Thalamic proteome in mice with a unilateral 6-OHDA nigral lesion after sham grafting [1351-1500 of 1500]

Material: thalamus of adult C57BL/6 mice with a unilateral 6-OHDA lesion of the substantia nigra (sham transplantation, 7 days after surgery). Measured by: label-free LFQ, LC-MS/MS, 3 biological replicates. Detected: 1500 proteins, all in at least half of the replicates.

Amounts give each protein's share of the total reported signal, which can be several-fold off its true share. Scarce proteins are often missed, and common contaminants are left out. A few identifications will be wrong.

| rank | gene name | abundance (ppm) | detected in |
| --- | --- | --- | --- |
| 1351 | Pgrmc2 | 21 | 3/3 |
| 1352 | Gorasp2 | 21 | 2/3 |
| 1353 | Enoph1 | 21 | 3/3 |
| 1354 | Ppp1r2 | 21 | 2/3 |
| 1355 | Ddost | 21 | 3/3 |
| 1356 | Appl1 | 21 | 3/3 |
| 1357 | Lrrc57 | 21 | 2/3 |
| 1358 | Rabep1 | 21 | 3/3 |
| 1359 | Ndufaf2 | 21 | 3/3 |
| 1360 | Ablim1 | 21 | 3/3 |
| 1361 | Hsd17b12 | 21 | 2/3 |
| 1362 | Padi2 | 20 | 2/3 |
| 1363 | Clip1 | 20 | 3/3 |
| 1364 | Nit2 | 20 | 2/3 |
| 1365 | Aco1 | 20 | 3/3 |
| 1366 | Psmd3 | 20 | 2/3 |
| 1367 | Mlc1 | 20 | 2/3 |
| 1368 | Akap12 | 20 | 2/3 |
| 1369 | Pip4k2c | 20 | 3/3 |
| 1370 | Homer2 | 20 | 3/3 |
| 1371 | Abce1 | 20 | 3/3 |
| 1372 | Clip2 | 19 | 2/3 |
| 1373 | Cacna2d2 | 19 | 2/3 |
| 1374 | Tars1 | 19 | 3/3 |
| 1375 | Sec23a | 19 | 2/3 |
| 1376 | Vamp3 | 19 | 3/3 |
| 1377 | Aimp2 | 19 | 3/3 |
| 1378 | Ociad2 | 19 | 3/3 |
| 1379 | Arpp19 | 19 | 2/3 |
| 1380 | Dcun1d1 | 19 | 3/3 |
| 1381 | Pls1 | 19 | 3/3 |
| 1382 | Clmn | 19 | 3/3 |
| 1383 | Snx27 | 18 | 2/3 |
| 1384 | Kars1 | 18 | 3/3 |
| 1385 | Fubp1 | 18 | 2/3 |
| 1386 | Gnl1 | 18 | 3/3 |
| 1387 | Acadm | 18 | 2/3 |
| 1388 | Aldh4a1 | 18 | 2/3 |
| 1389 | Psmc3 | 18 | 2/3 |
| 1390 | Nt5c | 18 | 2/3 |
| 1391 | Ppp2r5c | 18 | 3/3 |
| 1392 | Psme1 | 18 | 2/3 |
| 1393 | Fam136a | 18 | 2/3 |
| 1394 | Grn | 18 | 3/3 |
| 1395 | Adcy5 | 17 | 2/3 |
| 1396 | Hexb | 17 | 3/3 |
| 1397 | Arl3 | 17 | 2/3 |
| 1398 | Timm50 | 17 | 3/3 |
| 1399 | Hapln2 | 17 | 2/3 |
| 1400 | Trim3 | 17 | 2/3 |
| 1401 | Rab3gap2 | 17 | 3/3 |
| 1402 | Htt | 17 | 3/3 |
| 1403 | Epn2 | 17 | 3/3 |
| 1404 | Wasf3 | 17 | 3/3 |
| 1405 | Relch | 17 | 3/3 |
| 1406 | Ciapin1 | 17 | 3/3 |
| 1407 | Gsto1 | 17 | 2/3 |
| 1408 | Snrpb/Snrpn | 16 | 2/3 |
| 1409 | Actr10 | 16 | 3/3 |
| 1410 | Anxa3 | 16 | 3/3 |
| 1411 | Prune1 | 16 | 3/3 |
| 1412 | Myo6 | 16 | 2/3 |
| 1413 | Mfsd6 | 16 | 2/3 |
| 1414 | Slc9a1 | 16 | 2/3 |
| 1415 | Mark3 | 16 | 2/3 |
| 1416 | Snx5 | 15 | 2/3 |
| 1417 | Clptm1 | 15 | 2/3 |
| 1418 | Micu3 | 15 | 3/3 |
| 1419 | Copb1 | 15 | 2/3 |
| 1420 | Farsa | 15 | 3/3 |
| 1421 | Tbcb | 15 | 2/3 |
| 1422 | Copb2 | 15 | 2/3 |
| 1423 | Opa3 | 15 | 2/3 |
| 1424 | Tigar | 15 | 2/3 |
| 1425 | Hnmt | 15 | 2/3 |
| 1426 | Acadsb | 15 | 2/3 |
| 1427 | Dip2b | 15 | 2/3 |
| 1428 | Gaa | 15 | 2/3 |
| 1429 | Lamb2 | 14 | 2/3 |
| 1430 | Smdt1 | 14 | 2/3 |
| 1431 | Tpm4 | 14 | 2/3 |
| 1432 | Ide | 13 | 2/3 |
| 1433 | Isoc1 | 13 | 2/3 |
| 1434 | Pptc7 | 13 | 2/3 |
| 1435 | Upf1 | 13 | 3/3 |
| 1436 | Atg3 | 13 | 2/3 |
| 1437 | Ipo9 | 13 | 3/3 |
| 1438 | Arfip2 | 13 | 2/3 |
| 1439 | Copg1 | 13 | 2/3 |
| 1440 | Pcyox1l | 13 | 2/3 |
| 1441 | Uba5 | 13 | 2/3 |
| 1442 | Ccar2 | 13 | 2/3 |
| 1443 | Surf4 | 13 | 2/3 |
| 1444 | Atad3a | 13 | 3/3 |
| 1445 | Rpl6 | 13 | 2/3 |
| 1446 | Cep170 | 13 | 3/3 |
| 1447 | Clint1 | 13 | 3/3 |
| 1448 | Ampd2 | 13 | 2/3 |
| 1449 | Denr | 13 | 2/3 |
| 1450 | Llgl1 | 12 | 2/3 |
| 1451 | Ndel1/Nde1 | 12 | 2/3 |
| 1452 | Vps45 | 12 | 2/3 |
| 1453 | Apool | 12 | 2/3 |
| 1454 | Trap1 | 12 | 2/3 |
| 1455 | Q8C3W1 | 12 | 2/3 |
| 1456 | Mink1 | 12 | 2/3 |
| 1457 | Trio | 12 | 2/3 |
| 1458 | Adgrl1 | 11 | 2/3 |
| 1459 | Tmem35a | 11 | 2/3 |
| 1460 | Rbbp4/Rbbp7 | 11 | 2/3 |
| 1461 | Acan | 11 | 2/3 |
| 1462 | Nit1 | 11 | 2/3 |
| 1463 | Itfg1 | 11 | 2/3 |
| 1464 | Srgap2 | 11 | 2/3 |
| 1465 | Huwe1 | 11 | 2/3 |
| 1466 | Tjp2 | 11 | 2/3 |
| 1467 | Rnf214 | 10 | 2/3 |
| 1468 | Grin2b | 10 | 2/3 |
| 1469 | Fam98b | 10 | 2/3 |
| 1470 | Mlec | 10 | 2/3 |
| 1471 | Ctnnd1 | 10 | 3/3 |
| 1472 | Pgm3 | 9.4 | 3/3 |
| 1473 | Serpinb6 | 9.3 | 2/3 |
| 1474 | Usp7 | 9.2 | 2/3 |
| 1475 | Asns | 9 | 2/3 |
| 1476 | Fnta | 9 | 2/3 |
| 1477 | Cda | 8.9 | 2/3 |
| 1478 | Kpna4 | 8.6 | 2/3 |
| 1479 | Elp1 | 8.5 | 2/3 |
| 1480 | Iqsec2 | 8.5 | 3/3 |
| 1481 | Exoc2 | 8.4 | 2/3 |
| 1482 | Gabrg2 | 8.2 | 2/3 |
| 1483 | Igsf21 | 8.2 | 2/3 |
| 1484 | Ralgapb | 8.1 | 2/3 |
| 1485 | Dpy30 | 8 | 2/3 |
| 1486 | Ubap2l | 8 | 2/3 |
| 1487 | Ckap4 | 8 | 3/3 |
| 1488 | Dhx15 | 7.8 | 2/3 |
| 1489 | Eif3h | 7.8 | 3/3 |
| 1490 | Eif3e | 7.7 | 3/3 |
| 1491 | Stxbp3 | 7.7 | 3/3 |
| 1492 | Slc27a4 | 7.7 | 2/3 |
| 1493 | Astn1 | 7.5 | 2/3 |
| 1494 | Plin3 | 7.4 | 2/3 |
| 1495 | Grk2 | 7.4 | 2/3 |
| 1496 | Agpat4 | 7 | 3/3 |
| 1497 | Gak | 5 | 2/3 |
| 1498 | Amer2 | 4.7 | 2/3 |
| 1499 | Iqsec3 | 4.1 | 2/3 |
| 1500 | Mrs2 | 3.6 | 3/3 |